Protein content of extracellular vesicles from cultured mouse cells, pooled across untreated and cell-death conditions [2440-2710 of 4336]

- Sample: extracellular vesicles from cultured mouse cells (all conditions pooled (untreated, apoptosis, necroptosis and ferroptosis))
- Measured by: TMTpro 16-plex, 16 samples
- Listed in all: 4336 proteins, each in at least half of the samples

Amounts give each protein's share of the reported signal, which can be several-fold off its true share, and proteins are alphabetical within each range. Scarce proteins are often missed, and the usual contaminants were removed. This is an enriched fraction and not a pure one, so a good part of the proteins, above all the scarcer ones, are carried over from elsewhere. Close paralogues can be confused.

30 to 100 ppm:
- Abcc5	usual location: basolateral cell membrane and Golgi
- Acaa2	usual location: mitochondrion
- Aen	usual location: nucleus and nucleolus
- Agfg2
- Agl
- Ap1s1	usual location: Golgi and cytoplasmic vesicle membrane
- Aph1a	usual location: endoplasmic reticulum and Golgi
- App	usual location: cell membrane and membrane
- Appl2	usual location: early endosome membrane and nucleus
- Arfgap3	usual location: cytoplasm and Golgi
- Arfrp1	usual location: Golgi
- Arhgap18	usual location: cytoplasm
- Arhgap35	usual location: cytoplasm and cytoskeleton
- Arhgef10l	usual location: cytoplasm
- Arhgef18	usual location: cytoplasm and cytoskeleton
- Ascc1	usual location: nucleus
- Ash2l	usual location: nucleus
- Aspscr1	usual location: endomembrane system and endoplasmic reticulum
- Atg4b	usual location: cytoplasm and cytosol
- Atg5	usual location: cytoplasm and preautophagosomal structure membrane
- Axl	usual location: cell membrane
- Babam2	usual location: cytoplasm and nucleus
- Bag1	usual location: nucleus and cytoplasm
- Bcar1	usual location: cell junction and focal adhesion
- Bloc1s4	usual location: cytoplasm
- Bnip3	usual location: mitochondrion
- Brd2	usual location: nucleus and chromosome
- Brd3	usual location: nucleus and chromosome
- Bud23	usual location: nucleus and nucleoplasm
- Bysl	usual location: cytoplasm and nucleus
- Cacfd1	usual location: cell membrane and vesicle
- Cbr2	usual location: mitochondrion
- Ccdc124	usual location: cytoplasm and cytoskeleton
- Ccdc22	usual location: endosome and cytoplasm
- Ccpg1	usual location: cytoplasmic granule membrane
- Cd276	usual location: membrane
- Cd68	usual location: endosome membrane and lysosome
- Cdkn2aip	usual location: nucleus and nucleoplasm
- Cep170	usual location: cytoplasm and cytoskeleton
- Chaf1a	usual location: nucleus
- Ckap2	usual location: cytoplasm and cytoskeleton
- Cnot2	usual location: cytoplasm and nucleus
- Cnot9	usual location: nucleus and cytoplasm
- Cog6	usual location: Golgi
- Col4a2	usual location: secreted and extracellular space
- Comt	usual location: cytoplasm and cell membrane
- Copz1	usual location: cytoplasm and Golgi
- Cpsf3	usual location: nucleus
- Crk	usual location: cytoplasm and cell membrane
- Crkl
- Cst3	usual location: secreted
- Ctbp1	usual location: cytoplasm and nucleus
- Ctcf	usual location: nucleus and nucleoplasm
- Ctsb	usual location: lysosome and melanosome
- Dcaf8	usual location: nucleus and cytoplasm
- Ddx54	usual location: nucleus and nucleolus
- Dhx8	usual location: nucleus
- Diaph1	usual location: cell membrane and cell projection
- Dlgap4	usual location: membrane
- Dlst	usual location: mitochondrion and nucleus
- Dnaaf5	usual location: cytoplasm and cytoplasmic granule
- Dnajb4	usual location: cytoplasm and cell membrane
- Dnpep	usual location: cytoplasm
- Dop1b	usual location: early endosome membrane and Golgi
- Dpf2	usual location: nucleus and cytoplasm
- Dph5
- Dus3l
- Dynlrb1	usual location: cytoplasm and cytoskeleton
- Dyrk1a/Dyrk1b	usual location: nucleus
- Edc3	usual location: cytoplasm and p-body
- Eef2k
- Ehbp1	usual location: cytoplasm and membrane
- Emg1	usual location: nucleus and nucleolus
- Eml3	usual location: cytoplasm and cytoskeleton
- Enpp3	usual location: cell membrane and apical cell membrane
- Erc1/Erc2	usual location: cytoplasm and cytoskeleton
- Erlin2/Erlin1	usual location: endoplasmic reticulum
- Exosc3	usual location: cytoplasm and nucleus
- Fam168a
- Fam91a1	usual location: Golgi and cytoplasmic vesicle
- Farp2
- Fbxo4	usual location: cytoplasm
- Fbxo6	usual location: cytoplasm
- Fgfr1	usual location: cell membrane and nucleus
- Fn3krp
- Focad	usual location: cell junction and focal adhesion
- Gaa	usual location: lysosome
- Ganab	usual location: endoplasmic reticulum and Golgi
- Gltp	usual location: cytoplasm
- Golga2	usual location: Golgi and endoplasmic reticulum
- Golga5	usual location: Golgi
- Gorasp2	usual location: Golgi and endoplasmic reticulum
- Gosr1	usual location: Golgi
- Gpr39	usual location: cell membrane
- Gprc5a	usual location: cell membrane
- Gps1	usual location: cytoplasm and nucleus
- Grk6	usual location: membrane
- Gstm5	usual location: cytoplasm
- Gstt3	usual location: cytoplasm
- Gtf2f2	usual location: nucleus
- Gyg1	usual location: cytoplasm and nucleus
- H1-1	usual location: nucleus and chromosome
- H2-Q4
- H2az2/H2az1	usual location: nucleus and chromosome
- Hadh	usual location: mitochondrion and nucleus
- Hadhb	usual location: mitochondrion and endoplasmic reticulum
- Hat1	usual location: nucleus and mitochondrion
- Heatr3
- Helz2	usual location: cytoplasm
- Herc4	usual location: cytoplasm and cytosol
- Hexb	usual location: lysosome and cytoplasmic vesicle
- Hgsnat	usual location: lysosome
- Hip1	usual location: cytoplasm and nucleus
- Hmga1	usual location: nucleus and chromosome
- Hs1bp3
- Ifngr1	usual location: cell membrane
- Ikbkg	usual location: cytoplasm and nucleus
- Itfg1	usual location: secreted and membrane
- Itpr3	usual location: endoplasmic reticulum and cytoplasmic vesicle
- Kiaa2013	usual location: membrane
- Kidins220
- Klc2	usual location: cytoplasm and cytoskeleton
- Klhdc4
- Lamtor3	usual location: late endosome membrane
- Larp4b	usual location: cytoplasm and cytosol
- Ldlrap1	usual location: cytoplasm
- Leo1	usual location: nucleus
- Llgl2	usual location: cytoplasm
- Lpin1/Lpin2	usual location: mitochondrion and cytoplasm
- Lsm14a	usual location: cytoplasm and p-body
- Lsm6	usual location: cytoplasm and nucleus
- Ltbr	usual location: membrane
- Magohb/Magoh	usual location: nucleus
- Mbnl3	usual location: nucleus and cytoplasm
- Mcts1/Mcts2	usual location: cytoplasm
- Med23	usual location: nucleus
- Mgrn1	usual location: early endosome and cytoplasm
- Mical1	usual location: cytoplasm and cytoskeleton
- Mitd1	usual location: late endosome membrane and midbody
- Mkln1	usual location: cytoplasm and cytosol
- Mob2	usual location: nucleus and cytoplasm
- Mob4	usual location: cytoplasm and perinuclear region
- Mocs3	usual location: cytoplasm and cytosol
- Mtarc2	usual location: mitochondrion and peroxisome
- Mtco2	usual location: mitochondrion
- Mthfd2	usual location: mitochondrion
- Mydgf	usual location: secreted and endoplasmic reticulum
- Naa25	usual location: cytoplasm
- Ndufa8	usual location: mitochondrion
- Nek9	usual location: cytoplasm and nucleus
- Nfic/Nfix	usual location: nucleus
- Nfkb2	usual location: nucleus and cytoplasm
- Nifk	usual location: nucleus and nucleolus
- Nipbl	usual location: nucleus and chromosome
- Nmt2	usual location: cytoplasm and membrane
- Noc2l	usual location: nucleus and nucleoplasm
- Nqo1	usual location: cytoplasm and cytosol
- Nt5c2	usual location: cytoplasm and cytosol
- Nt5c3a	usual location: cytoplasm
- Nxt1	usual location: nucleus and cytoplasm
- Obsl1	usual location: cytoplasm and perinuclear region
- Ostf1	usual location: cytoplasm
- Otud4	usual location: cytoplasm and nucleus
- P2rx4	usual location: cell membrane and lysosome
- P4ha1	usual location: endoplasmic reticulum
- Pafah1b3	usual location: cytoplasm
- Pak4	usual location: cytoplasm
- Pank2	usual location: cytoplasm and cytosol
- Pank3	usual location: cytoplasm
- Pard3	usual location: cytoplasm and endomembrane system
- Parp2	usual location: nucleus and chromosome
- Pbdc1
- Pbrm1	usual location: nucleus
- Pdcd10	usual location: cytoplasm and Golgi
- Pdlim7	usual location: cytoplasm and cytoskeleton
- Pea15	usual location: cytoplasm
- Pelo	usual location: cytoplasm
- Pgls	usual location: cytoplasm
- Pgm2	usual location: cytoplasm and cytosol
- Phldb2	usual location: cytoplasm and membrane
- Pin1	usual location: nucleus and cytoplasm
- Pin4	usual location: nucleus and nucleolus
- Pip5k1a	usual location: cell membrane and cytoplasm
- Plcd3	usual location: membrane and cytoplasm
- Plpp1	usual location: cell membrane and apical cell membrane
- Plscr3	usual location: mitochondrion and nucleus
- Plxna2	usual location: cell membrane
- Pnp	usual location: cytoplasm
- Pold2	usual location: nucleus
- Pop1
- Ppie	usual location: nucleus
- Ppil3
- Prkce	usual location: cytoplasm and cytoskeleton
- Psma2	usual location: cytoplasm and nucleus
- Psmb1	usual location: cytoplasm and nucleus
- Psmb2	usual location: cytoplasm and nucleus
- Psmb3	usual location: cytoplasm and nucleus
- Psmb6	usual location: cytoplasm and nucleus
- Psme2
- Ptrhd1
- Pum3	usual location: nucleus and nucleolus
- Q6PIU9, Uncharacterized protein FLJ45252 homolog
- Ralgapb
- Rapsn	usual location: cell membrane and postsynaptic cell membrane
- Rela	usual location: nucleus and cytoplasm
- Renbp
- Rexo4	usual location: nucleus and nucleolus
- Rfc1	usual location: nucleus
- Rnf20	usual location: nucleus
- Rnpep	usual location: secreted
- Rpia
- Rps29	usual location: cytoplasm and cytosol
- Rsrc2
- Rufy2	usual location: nucleus
- S1pr2	usual location: cell membrane
- Sec16a	usual location: endoplasmic reticulum and Golgi
- Sec61a1	usual location: endoplasmic reticulum
- Septin5	usual location: cytoplasm and cytoskeleton
- Sgta	usual location: cytoplasm and nucleus
- Shoc2	usual location: cytoplasm and nucleus
- Slc26a2	usual location: cell membrane and apical cell membrane
- Slc43a3	usual location: basolateral cell membrane
- Smad4	usual location: cytoplasm and nucleus
- Smad5/Smad1	usual location: cytoplasm and nucleus
- Smap2	usual location: cytoplasm
- Smarcb1	usual location: nucleus
- Smyd3	usual location: cytoplasm and nucleus
- Snrpb2	usual location: nucleus
- Snrpf	usual location: cytoplasm and cytosol
- Snw1	usual location: nucleus
- Snx3	usual location: early endosome and cytoplasmic vesicle
- Spast	usual location: membrane and endoplasmic reticulum
- Srbd1
- Srek1ip1
- Srp19	usual location: cytoplasm and nucleus
- Ssr1	usual location: endoplasmic reticulum
- Stau2	usual location: cytoplasm and nucleus
- Stx5	usual location: endoplasmic reticulum and Golgi
- Svil	usual location: cell membrane and cytoplasm
- Syap1	usual location: cytoplasm and perinuclear region
- Syne2	usual location: nucleus and sarcoplasmic reticulum membrane
- Taok3	usual location: cytoplasm and cell membrane
- Tbc1d24	usual location: cell membrane and cytoplasm
- Thoc1	usual location: nucleus and nucleoplasm
- Thoc2	usual location: nucleus and cytoplasm
- Tlr5	usual location: membrane
- Tm9sf1	usual location: lysosome and cytoplasmic vesicle
- Tnfrsf22	usual location: cell membrane and secreted
- Tnip1	usual location: cytoplasm and nucleus
- Tp53rkb	usual location: nucleus
- Tpp1	usual location: lysosome and melanosome
- Trip4	usual location: nucleus and cytoplasm
- Trmt112	usual location: nucleus and nucleoplasm
- Tst	usual location: mitochondrion
- Ttc1
- Ttc7a	usual location: cytoplasm and cell membrane
- Tvp23b	usual location: membrane
- Tyw3
- Ube2q1	usual location: nucleus and cell projection
- Ube4a	usual location: cytoplasm
- Unc119b	usual location: cell projection and cilium
- Uqcrc1	usual location: mitochondrion
- Uqcrq	usual location: mitochondrion
- Usp8	usual location: cytoplasm and nucleus
- Vamp4	usual location: Golgi
- Vps16	usual location: late endosome membrane and lysosome
- Vps39	usual location: cytoplasm and lysosome
- Wdr36
- Wdr70
- Xkr5	usual location: cell membrane
- Xrcc1	usual location: nucleus and chromosome